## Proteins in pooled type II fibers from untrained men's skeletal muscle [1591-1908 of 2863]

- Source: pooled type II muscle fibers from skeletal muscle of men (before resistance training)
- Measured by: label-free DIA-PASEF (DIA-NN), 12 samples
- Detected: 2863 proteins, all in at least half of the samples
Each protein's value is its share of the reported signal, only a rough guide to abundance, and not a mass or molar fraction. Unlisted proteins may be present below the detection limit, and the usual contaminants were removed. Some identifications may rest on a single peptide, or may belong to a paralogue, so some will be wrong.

Symbol	Protein name	Amount (ppm)	Detected in
DYNC1LI1	Cytoplasmic dynein 1 light intermediate chain 1	39	12/12
RPL13	Large ribosomal subunit protein eL13	39	12/12
CDC37	Hsp90 co-chaperone Cdc37	39	12/12
ACAA1	3-ketoacyl-CoA thiolase, peroxisomal	39	12/12
METTL26	Methyltransferase-like 26	39	12/12
FAM114A2	Protein FAM114A2	39	12/12
RPS27	Small ribosomal subunit protein eS27	39	12/12
CA4	Carbonic anhydrase 4	39	10/12
EIF2B5	Translation initiation factor eIF2B subunit epsilon	39	12/12
EEF2K	Eukaryotic elongation factor 2 kinase	39	12/12
MAP2K3	Dual specificity mitogen-activated protein kinase kinase 3	39	12/12
SCN1B	Sodium channel regulatory subunit beta-1	39	12/12
SCARB2	Lysosome membrane protein 2	39	12/12
TMED7	Transmembrane emp24 domain-containing protein 7	39	12/12
TLN2	Talin-2	39	12/12
RPS27L	Ribosomal protein eS27-like	39	12/12
SARS1	Serine--tRNA ligase, cytoplasmic	39	12/12
PRPSAP2	Phosphoribosyl pyrophosphate synthase-associated protein 2	39	12/12
PITPNB	Phosphatidylinositol transfer protein beta isoform	39	12/12
FAM185A	Protein FAM185A	39	11/12
SEPTIN2	Septin-2	38	12/12
HPRT1	Hypoxanthine-guanine phosphoribosyltransferase	38	12/12
RPN2	Dolichyl-diphosphooligosaccharide--protein glycosyltransferase subunit 2	38	12/12
FMC1	Protein FMC1 homolog	38	12/12
TNXB	Tenascin-X	38	12/12
RPL17	Large ribosomal subunit protein uL22	38	12/12
HARS2	Histidine--tRNA ligase, mitochondrial	38	12/12
DSTN	Destrin	38	12/12
CTBP1	C-terminal-binding protein 1	38	12/12
DDX6	Probable ATP-dependent RNA helicase DDX6	38	12/12
DDX19B	ATP-dependent RNA helicase DDX19B	38	12/12
SYNC	Syncoilin	38	12/12
IST1	IST1 homolog	38	12/12
HNRNPA0	Heterogeneous nuclear ribonucleoprotein A0	38	12/12
RWDD1	RWD domain-containing protein 1	38	12/12
YIPF3	Protein YIPF3	38	11/12
TMEM182	Transmembrane protein 182	38	11/12
CDK5	Cyclin-dependent kinase 5	38	12/12
PACSIN2	Protein kinase C and casein kinase substrate in neurons protein 2	38	12/12
ELAVL1	ELAV-like protein 1	38	12/12
PAICS	Bifunctional phosphoribosylaminoimidazole carboxylase/phosphoribosylaminoimidazole succinocarboxamide synthetase	37	12/12
GALM	Galactose mutarotase	37	12/12
NFU1	NFU1 iron-sulfur cluster scaffold homolog, mitochondrial	37	12/12
GAA	Lysosomal alpha-glucosidase	37	12/12
PDCD6	Programmed cell death protein 6	37	12/12
MARS1	Methionine--tRNA ligase, cytoplasmic	37	10/12
CROCC	Rootletin	37	7/12
THAP4	Peroxynitrite isomerase THAP4	37	12/12
PYGL	Glycogen phosphorylase, liver form	37	11/12
S100A16	Protein S100-A16	37	12/12
PLGRKT	Plasminogen receptor (KT)	37	12/12
ATP1A1	Sodium/potassium-transporting ATPase subunit alpha-1	37	12/12
UBA3	NEDD8-activating enzyme E1 catalytic subunit	37	12/12
COL18A1	Collagen alpha-1(XVIII) chain	37	12/12
DCUN1D2	DCN1-like protein 2	37	12/12
ARMC1	Armadillo repeat-containing protein 1	37	12/12
VPS26A	Vacuolar protein sorting-associated protein 26A	37	12/12
EHBP1L1	EH domain-binding protein 1-like protein 1	37	12/12
NDUFAF5	Arginine-hydroxylase NDUFAF5, mitochondrial	37	12/12
MAGT1	Dolichyl-diphosphooligosaccharide--protein glycosyltransferase subunit MAGT1	37	10/12
TKFC	Triokinase/FMN cyclase	37	12/12
DTNA	Dystrobrevin alpha	37	12/12
GPX3	Glutathione peroxidase 3	37	12/12
DNAJA3	DnaJ homolog subfamily A member 3, mitochondrial	37	12/12
HARS1	Histidine--tRNA ligase, cytoplasmic	37	12/12
SHMT2	Serine hydroxymethyltransferase, mitochondrial	36	12/12
ACSF2	Medium-chain acyl-CoA ligase ACSF2, mitochondrial	36	12/12
CDC34	Ubiquitin-conjugating enzyme E2 R1	36	12/12
SND1	Staphylococcal nuclease domain-containing protein 1	36	12/12
RANBP1	Ran-specific GTPase-activating protein	36	12/12
IL18	Interleukin-18	36	11/12
DAD1	Dolichyl-diphosphooligosaccharide--protein glycosyltransferase subunit DAD1	36	12/12
PITHD1	PITH domain-containing protein 1	36	12/12
SMS	Spermine synthase	36	12/12
LRPAP1	Alpha-2-macroglobulin receptor-associated protein	36	12/12
LNPK	Endoplasmic reticulum junction formation protein lunapark	36	12/12
ZBTB8OS	Protein archease	36	12/12
PKIA	cAMP-dependent protein kinase inhibitor alpha	36	12/12
RPS26	Small ribosomal subunit protein eS26	36	11/12
MYG1	MYG1 exonuclease	36	12/12
MRPS17	Small ribosomal subunit protein uS17m	36	12/12
NUCB1	Nucleobindin-1	36	12/12
GFER	FAD-linked sulfhydryl oxidase ALR	36	12/12
RPL4	Large ribosomal subunit protein uL4	36	12/12
RNF123	E3 ubiquitin-protein ligase RNF123	36	12/12
BCKDHA	2-oxoisovalerate dehydrogenase subunit alpha, mitochondrial	35	12/12
MEMO1	Protein MEMO1	35	12/12
MRPS27	Small ribosomal subunit protein mS27	35	12/12
RABGGTA	Geranylgeranyl transferase type-2 subunit alpha	35	12/12
TOM1L2	TOM1-like protein 2	35	12/12
CCDC124	Coiled-coil domain-containing protein 124	35	12/12
MTX1	Metaxin-1	35	12/12
CCDC51	Mitochondrial potassium channel	35	12/12
SNX2	Sorting nexin-2	35	12/12
YWHAQ	14-3-3 protein theta	35	12/12
MAPRE1	Microtubule-associated protein RP/EB family member 1	35	12/12
TKT	Transketolase	35	12/12
LAMA4	Laminin subunit alpha-4	35	12/12
LSM8	U6 snRNA-associated Sm-like protein LSm8	35	12/12
THNSL1	Threonine synthase-like 1	35	12/12
HNRNPUL2	Heterogeneous nuclear ribonucleoprotein U-like protein 2	35	12/12
RPL10	Large ribosomal subunit protein uL16	35	12/12
RPL6	Large ribosomal subunit protein eL6	34	12/12
NCLN	BOS complex subunit NCLN	34	12/12
PPP2R5A	Serine/threonine-protein phosphatase 2A 56 kDa regulatory subunit alpha isoform	34	12/12
DYNC1I2	Cytoplasmic dynein 1 intermediate chain 2	34	12/12
JSRP1	Junctional sarcoplasmic reticulum protein 1	34	12/12
SSB	Lupus La protein	34	12/12
TBC1D17	TBC1 domain family member 17	34	12/12
LSM1	U6 snRNA-associated Sm-like protein LSm1	34	11/12
RPS7	Small ribosomal subunit protein eS7	34	12/12
IGHV3-7	Immunoglobulin heavy variable 3-7	34	11/12
CLEC3B	Tetranectin	34	12/12
HAX1	HCLS1-associated protein X-1	33	12/12
MOGS	Mannosyl-oligosaccharide glucosidase	33	11/12
ACTR2	Actin-related protein 2	33	12/12
SUN1	SUN domain-containing protein 1	33	12/12
LASP1	LIM and SH3 domain protein 1	33	12/12
LEMD2	LEM domain-containing protein 2	33	12/12
CNN3	Calponin-3	33	12/12
PRMT1	Protein arginine N-methyltransferase 1	33	12/12
AHCYL2	Adenosylhomocysteinase 3	33	12/12
FUS	RNA-binding protein FUS	33	11/12
MSRB2	Methionine-R-sulfoxide reductase B2, mitochondrial	33	12/12
HSPH1	Heat shock protein 105 kDa	33	12/12
EIF3J	Eukaryotic translation initiation factor 3 subunit J	33	12/12
BCAM	Basal cell adhesion molecule	33	12/12
C4BPA	C4b-binding protein alpha chain	33	12/12
NOS1	Nitric oxide synthase 1	33	12/12
PET117	Protein PET117 homolog, mitochondrial	33	12/12
FAU	Ubiquitin-like FUBI-ribosomal protein eS30 fusion protein	33	11/12
GPHN	Gephyrin	33	12/12
SGTA	Small glutamine-rich tetratricopeptide repeat-containing protein alpha	33	12/12
STAT1	Signal transducer and activator of transcription 1-alpha/beta	33	12/12
SF3B2	Splicing factor 3B subunit 2	33	12/12
CPTP	Ceramide-1-phosphate transfer protein	33	12/12
ZNF512	Zinc finger protein 512	32	10/12
FAM136A	Protein FAM136A	32	12/12
ABHD11	sn-1-specific diacylglycerol lipase ABHD11	32	12/12
EIF3G	Eukaryotic translation initiation factor 3 subunit G	32	12/12
EIF4EBP1	Eukaryotic translation initiation factor 4E-binding protein 1	32	12/12
ARF6	ADP-ribosylation factor 6	32	12/12
SNAP29	Synaptosomal-associated protein 29	32	12/12
MRPL13	Large ribosomal subunit protein uL13m	32	12/12
ATP6V1B2	V-type proton ATPase subunit B, brain isoform	32	12/12
PTGR1	Prostaglandin reductase 1	32	12/12
GALK1	Galactokinase	32	12/12
PPP1R27	Protein phosphatase 1 regulatory subunit 27	32	12/12
MCCC1	Methylcrotonoyl-CoA carboxylase subunit alpha, mitochondrial	32	12/12
USP24	Ubiquitin carboxyl-terminal hydrolase 24	32	12/12
APMAP	Adipocyte plasma membrane-associated protein	32	12/12
IARS1	Isoleucine--tRNA ligase, cytoplasmic	32	12/12
ATP2B1	Plasma membrane calcium-transporting ATPase 1	32	12/12
PITPNA	Phosphatidylinositol transfer protein alpha isoform	32	12/12
EIF3B	Eukaryotic translation initiation factor 3 subunit B	32	12/12
PPIH	Peptidyl-prolyl cis-trans isomerase H	32	12/12
SEC23IP	SEC23-interacting protein	32	12/12
EIF3D	Eukaryotic translation initiation factor 3 subunit D	32	12/12
COPE	Coatomer subunit epsilon	32	12/12
ANK2	Ankyrin-2	32	12/12
CTSG	Cathepsin G	32	12/12
MPP1	55 kDa erythrocyte membrane protein	32	12/12
CAP1	Adenylyl cyclase-associated protein 1	32	12/12
LRRC40	Leucine-rich repeat-containing protein 40	32	11/12
RNF114	E3 ubiquitin-protein ligase RNF114	32	12/12
RPA1	Replication protein A 70 kDa DNA-binding subunit	32	12/12
DCAF6	DDB1- and CUL4-associated factor 6	32	12/12
HDHD3	Haloacid dehalogenase-like hydrolase domain-containing protein 3	32	8/12
MRPS22	Small ribosomal subunit protein mS22	32	12/12
MFAP5	Microfibrillar-associated protein 5	32	12/12
ATL2	Atlastin-2	32	12/12
UFD1	Ubiquitin recognition factor in ER-associated degradation protein 1	32	12/12
LPP	Lipoma-preferred partner	32	12/12
SOD3	Extracellular superoxide dismutase [Cu-Zn]	32	12/12
S100A11	Protein S100-A11	32	12/12
MPDZ	Multiple PDZ domain protein	32	12/12
NPLOC4	Nuclear protein localization protein 4 homolog	31	12/12
PRPSAP1	Phosphoribosyl pyrophosphate synthase-associated protein 1	31	12/12
AASDHPPT	L-aminoadipate-semialdehyde dehydrogenase-phosphopantetheinyl transferase	31	12/12
FNTA	Protein farnesyltransferase/geranylgeranyltransferase type-1 subunit alpha	31	12/12
CHCHD7	Coiled-coil-helix-coiled-coil-helix domain-containing protein 7	31	12/12
HERC4	Probable E3 ubiquitin-protein ligase HERC4	31	12/12
IKBKB	Inhibitor of nuclear factor kappa-B kinase subunit beta	31	12/12
RPRD1B	Regulation of nuclear pre-mRNA domain-containing protein 1B	31	12/12
POLDIP2	Polymerase delta-interacting protein 2	31	12/12
EIF3I	Eukaryotic translation initiation factor 3 subunit I	31	12/12
CREG1	Protein CREG1	31	11/12
CD38	ADP-ribosyl cyclase/cyclic ADP-ribose hydrolase 1	31	12/12
MRPL4	Large ribosomal subunit protein uL4m	31	12/12
TBCA	Tubulin-specific chaperone A	31	12/12
TGM2	Protein-glutamine gamma-glutamyltransferase 2	31	12/12
SCCPDH	Saccharopine dehydrogenase-like oxidoreductase	31	12/12
COA7	Cytochrome c oxidase assembly factor 7	31	12/12
ASPN	Asporin	31	12/12
FASTKD2	FAST kinase domain-containing protein 2, mitochondrial	31	12/12
MAPKAPK3	MAP kinase-activated protein kinase 3	31	11/12
VWA8	von Willebrand factor A domain-containing protein 8	31	12/12
DNAJA4	DnaJ homolog subfamily A member 4	31	12/12
SCFD2	Sec1 family domain-containing protein 2	31	12/12
CD44	CD44 antigen	31	12/12
SHMT1	Serine hydroxymethyltransferase, cytosolic	31	12/12
UQCC1	Ubiquinol-cytochrome c reductase complex assembly factor 1	31	12/12
H2AZ1	Histone H2A.Z	30	12/12
SYNE2	Nesprin-2	30	12/12
PON2	Serum paraoxonase/arylesterase 2	30	12/12
LANCL2	LanC-like protein 2	30	12/12
SNRPD3	Small nuclear ribonucleoprotein Sm D3	30	12/12
CFB	Complement factor B	30	12/12
EIF4G2	Eukaryotic translation initiation factor 4 gamma 2	30	12/12
LMOD2	Leiomodin-2	30	12/12
PIN4	Peptidyl-prolyl cis-trans isomerase NIMA-interacting 4	30	12/12
CDC37L1	Hsp90 co-chaperone Cdc37-like 1	30	11/12
MRPS7	Small ribosomal subunit protein uS7m	30	11/12
CARNS1	Carnosine synthase 1	30	12/12
SUMO2	Small ubiquitin-related modifier 2	30	9/12
FKBP4	Peptidyl-prolyl cis-trans isomerase FKBP4	30	12/12
RTN4IP1	NAD(P)H oxidoreductase RTN4IP1, mitochondrial	30	12/12
RPL28	Large ribosomal subunit protein eL28	30	12/12
CAVIN2	Caveolae-associated protein 2	30	12/12
CRIP1	Cysteine-rich protein 1	30	12/12
ABHD10	Palmitoyl-protein thioesterase ABHD10, mitochondrial	30	12/12
BTF3L4	Transcription factor BTF3 homolog 4	30	11/12
ARCN1	Coatomer subunit delta	30	12/12
ACBD3	Golgi resident protein GCP60	30	10/12
AP2A2	AP-2 complex subunit alpha-2	29	12/12
APOC1	Apolipoprotein C-I	29	12/12
UFM1	Ubiquitin-fold modifier 1	29	12/12
SLC25A20	Mitochondrial carnitine/acylcarnitine carrier protein	29	12/12
XPO1	Exportin-1	29	12/12
DAZAP1	DAZ-associated protein 1	29	12/12
RPS2	Small ribosomal subunit protein uS5	29	12/12
HECTD3	E3 ubiquitin-protein ligase HECTD3	29	12/12
PARVB	Beta-parvin	29	12/12
DSP	Desmoplakin	29	12/12
NCSTN	Nicastrin	29	12/12
MRPL39	Large ribosomal subunit protein mL39	29	12/12
DHRS11	Dehydrogenase/reductase SDR family member 11	29	12/12
PAM16	Mitochondrial import inner membrane translocase subunit TIM16	29	12/12
NSUN2	RNA cytosine C(5)-methyltransferase NSUN2	29	12/12
LZIC	Protein LZIC	29	12/12
NDUFAF4	NADH dehydrogenase [ubiquinone] 1 alpha subcomplex assembly factor 4	29	12/12
STT3B	Dolichyl-diphosphooligosaccharide--protein glycosyltransferase subunit STT3B	29	12/12
SPAG9	C-Jun-amino-terminal kinase-interacting protein 4	29	12/12
CIAPIN1	Anamorsin	29	12/12
UQCC6	Ubiquinol-cytochrome c reductase complex assembly factor 6	29	11/12
PKLR	Pyruvate kinase PKLR	29	8/12
SUOX	Sulfite oxidase, mitochondrial	29	12/12
ERI3	ERI1 exoribonuclease 3	29	12/12
SPARC	SPARC	29	12/12
FITM1	Fat storage-inducing transmembrane protein 1	29	12/12
SH3BGRL3	SH3 domain-binding glutamic acid-rich-like protein 3	29	12/12
TIMM10	Mitochondrial import inner membrane translocase subunit Tim10	29	12/12
DCPS	m7GpppX diphosphatase	29	12/12
PRKRA	Interferon-inducible double-stranded RNA-dependent protein kinase activator A	29	12/12
APOE	Apolipoprotein E	28	12/12
NUP43	Nucleoporin Nup43	28	12/12
DERA	Deoxyribose-phosphate aldolase	28	12/12
ATP2B2	Plasma membrane calcium-transporting ATPase 2	28	11/12
MSRB3	Methionine-R-sulfoxide reductase B3	28	12/12
PLIN2	Perilipin-2	28	12/12
EMC4	ER membrane protein complex subunit 4	28	12/12
GCN1	Stalled ribosome sensor GCN1	28	12/12
PDXK	Pyridoxal kinase	28	12/12
EIF2S2	Eukaryotic translation initiation factor 2 subunit 2	28	12/12
ECHDC1	Ethylmalonyl-CoA decarboxylase	28	12/12
GNB1	Guanine nucleotide-binding protein G(I)/G(S)/G(T) subunit beta-1	28	12/12
TNPO1	Transportin-1	28	12/12
COA6	Cytochrome c oxidase assembly factor 6 homolog	28	12/12
HMGCL	Hydroxymethylglutaryl-CoA lyase, mitochondrial	28	12/12
CLINT1	Clathrin interactor 1	28	12/12
SURF4	Surfeit locus protein 4	28	11/12
SEPHS2	Selenide, water dikinase 2	28	12/12
MRPL44	Large ribosomal subunit protein mL44	28	12/12
MAVS	Mitochondrial antiviral-signaling protein	28	12/12
CNPY2	Protein canopy homolog 2	28	12/12
OPTN	Optineurin	28	12/12
STRN3	Striatin-3	28	12/12
NAA50	N-alpha-acetyltransferase 50	28	12/12
MKRN2	E3 ubiquitin-protein ligase makorin-2	28	12/12
PRKDC	DNA-dependent protein kinase catalytic subunit	28	12/12
UBE2A	Ubiquitin-conjugating enzyme E2 A	28	12/12
ITIH1	Inter-alpha-trypsin inhibitor heavy chain H1	28	11/12
TRIM55	Tripartite motif-containing protein 55	28	12/12
COMTD1	Catechol O-methyltransferase domain-containing protein 1	27	12/12
AMBP	Protein AMBP	27	12/12
TIMM8B	Mitochondrial import inner membrane translocase subunit Tim8 B	27	11/12
CUL2	Cullin-2	27	12/12
AHSA1	Activator of 90 kDa heat shock protein ATPase homolog 1	27	12/12
HTRA2	Serine protease HTRA2, mitochondrial	27	12/12
HMOX2	Heme oxygenase 2	27	12/12
SRSF1	Serine/arginine-rich splicing factor 1	27	12/12
CRADD	Death domain-containing protein CRADD	27	12/12
PVALB	Parvalbumin alpha	27	11/12
SARNP	SAP domain-containing ribonucleoprotein	27	11/12
RPS17	Small ribosomal subunit protein eS17	27	12/12
PREPL	Prolyl endopeptidase-like	27	12/12
LMO7	LIM domain only protein 7	27	12/12
PFDN4	Prefoldin subunit 4	27	12/12
HOMER2	Homer protein homolog 2	27	12/12
C9	Complement component C9	27	11/12
NIPSNAP3A	Protein NipSnap homolog 3A	27	12/12
TBCE	Tubulin-specific chaperone E	27	12/12
SQSTM1	Sequestosome-1	27	12/12
EIF3C	Eukaryotic translation initiation factor 3 subunit C	27	12/12
RUVBL1	RuvB-like 1	27	12/12
UFSP2	Ufm1-specific protease 2	27	9/12
NUDT3	Diphosphoinositol polyphosphate phosphohydrolase 1	27	12/12
FBL	rRNA 2'-O-methyltransferase fibrillarin	27	12/12
SNRNP200	U5 small nuclear ribonucleoprotein 200 kDa helicase	27	12/12
RIC8A	Chaperone Ric-8A	27	12/12
GLS	Glutaminase kidney isoform, mitochondrial	27	12/12
SF3B3	Splicing factor 3B subunit 3	27	12/12
VAT1	Synaptic vesicle membrane protein VAT-1 homolog	27	12/12
STK38L	Serine/threonine-protein kinase 38-like	27	12/12
ATP6V1E1	V-type proton ATPase subunit E 1	27	12/12
MATR3	Matrin-3	26	12/12
RRAGA	Ras-related GTP-binding protein A	26	12/12
BCAP31	B-cell receptor-associated protein 31	26	11/12